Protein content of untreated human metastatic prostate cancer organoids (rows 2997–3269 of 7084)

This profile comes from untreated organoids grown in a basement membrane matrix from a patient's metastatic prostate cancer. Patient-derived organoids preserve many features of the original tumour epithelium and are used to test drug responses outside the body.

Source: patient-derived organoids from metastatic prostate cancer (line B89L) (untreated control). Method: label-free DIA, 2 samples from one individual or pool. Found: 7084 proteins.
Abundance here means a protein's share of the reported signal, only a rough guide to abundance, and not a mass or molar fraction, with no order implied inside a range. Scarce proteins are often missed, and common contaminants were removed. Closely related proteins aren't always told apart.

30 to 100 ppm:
* ABCF2
* ABHD16A
* ACADL
* ACBD5
* AGO2
* AHR
* ATP8B1
* B3GALT6
* BCKDHB
* BRD3
* BRD4
* BSCL2
* C2CD5
* C8orf82
* CAPN5
* CASP8
* CBFB
* CCDC134
* CDC23
* CDC73
* CDK11B
* CGGBP1
* CHMP1B
* CHPF2
* CLYBL
* CMC4
* CNOT3
* CNOT4
* COMMD3
* COX15
* CPSF2
* CRNKL1
* CRYM
* CTNNBL1
* CWF19L1
* DCTN6
* DDX41
* DHODH
* DIPK2A
* DNAJC9
* DNMT1
* DOCK6
* DYNC2H1
* EFL1
* EIF2D
* EPN2
* ERAP1
* EXPH5
* FAM210A
* FARP2
* FBXO3
* FOLH1
* FXR1
* GALNT1
* GASK1B
* GATB
* GIPC1
* GK
* GLS
* GNAI2
* GPAA1
* GSK3B
* GTF3C4
* GTPBP4
* GYG1
* HACL1
* HOOK1
* HS2ST1
* HSDL1
* HTATIP2
* HTT
* IFIH1
* IPO11
* IPO9
* IRF9
* IWS1
* JPH1
* KIFBP
* KLC1
* KLK2
* LCMT1
* LRSAM1
* LYN
* MCM2
* MCM4
* MGAT2
* MGME1
* MKI67
* MON2
* MORF4L2
* MRPL2
* MRPL20
* MRPL30
* MRPL41
* MRPL53
* MRPS11
* MRPS2
* MRPS34
* MSMO1
* MT-ND5
* MTARC2
* MTHFD2
* MTMR1
* MTMR12
* MVK
* MYL6
* NADSYN1
* NBEAL2
* NCDN
* NCEH1
* NDUFC2
* NEK9
* NFS1
* NHSL3
* NIFK
* NKTR
* NLRX1
* NMRAL1
* NPEPL1
* NSUN4
* NT5DC2
* NUDT3
* NUDT8
* NUP188
* NUP35
* NUTF2
* ORC4
* PCIF1
* PDRG1
* PFKFB2
* PGGT1B
* PHKA1
* PI4K2A
* PICK1
* PIP4K2C
* PKN1
* PLCB4
* PLEKHS1
* PLTP
* PNPLA6
* PNPO
* POLD2
* POLR2L
* PPFIBP2
* PPID
* PPP1R12A
* PPP1R2
* PPP1R8
* PPP4C
* PPP4R3B/PPP4R3A
* PPP6R3
* PQBP1
* PRKCI
* PROM2
* PRPF38B
* PRPSAP1
* PSMB9
* PTPN1
* QPCTL
* RAB23
* RAB8A
* RALB
* RALGAPB
* RBM22
* RDH10
* RDH14
* RFX2/RFX3
* RHPN2
* RIC8A
* RIPK1
* RNF114
* RNMT
* RPP30
* RRP9
* SBF1
* SDCBP
* SDR39U1
* SGSH
* SKIC8
* SKP1
* SLC25A20
* SLC44A1
* SMARCA2
* SMARCB1
* SMARCC1
* SMPD4
* SPG7
* STAU1
* STAU2
* STBD1
* SVIL
* SYS1
* TBC1D23
* TCF25
* TIPRL
* TMEM175
* TMEM238
* TMEM41B
* TMEM68
* TOR1A
* TPRKB
* TRAPPC1
* TRIM4
* TRIM56
* TRMT11
* TRPM4
* TTC9
* UBQLN1
* VAMP3
* WASHC5
* WFS1
* WTAP
* ZC3H18
* ZFP36L1
* ZMYM2
* ZMYND11
* ZNF143

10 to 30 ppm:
* AAMP
* ADO
* ARL2
* BRI3BP
* C9orf152
* CBLL1
* CDK5RAP3
* CEMIP2
* CERT1
* CMPK2
* CTSA
* EPN1
* FAM91A1
* GABPA
* GPR89A/GPR89B
* HMGN4
* IRF3
* ISCU
* IVNS1ABP
* KAT6A
* LONP2
* LYPLA2
* MAN1B1
* MPG
* MRPL34
* MRPL35
* MRPL48
* MRPS14
* MRRF
* MX2
* NCBP2
* NUDCD2
* OMA1
* P2RX4
* PCID2
* PFDN1
* PPHLN1
* PPP1R3D
* RAB43
* RABGGTA
* RFC5
* RMDN2
* SAFB2
* SLC27A2
* SLC43A1
* SUPT5H
* TAPT1
* THOC1
* TLE5
* TMX2
* TRIP10
* TUSC3
* UBE2R2
* UBXN4
* VPS33B
* VTI1B